Title: Reticulon (RTN4) in Gallus gallus [A0A1D5PPG9]

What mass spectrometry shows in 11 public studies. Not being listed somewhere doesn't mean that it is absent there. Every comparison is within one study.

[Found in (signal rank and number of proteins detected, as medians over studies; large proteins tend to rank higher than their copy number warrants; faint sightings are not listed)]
- brain: #97 of 6300 (1 study)
- embryonic fibroblasts: #200 of 2300 (1 study)
- breast muscle: #190 of 840 (2 studies, 100 to 270)
- midbrain: #780 of 5800 (1 study)
- chondrogenic micromass culture: #940 of 5900 (1 study)
- liver: #1200 of 5300 (1 study)
- DT40 cells: #1600 of 5100 (2 studies, 1400 to 1800)
- bursa of Fabricius (Gallus gallus with Reticuloendotheliosis virus): #2200 of 5600 (1 study)

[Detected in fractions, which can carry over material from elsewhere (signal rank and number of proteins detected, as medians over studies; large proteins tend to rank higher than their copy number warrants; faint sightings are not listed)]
- pectoralis major muscle, sarcoplasmic reticulum: #86 of 1700 (1 study)

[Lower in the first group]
- day 6 vs day 1 of chondrogenic culture, in chondrogenic micromass cultures from chicken embryonic limb bud chondroprogenitor cells: 3.1-fold (n=3)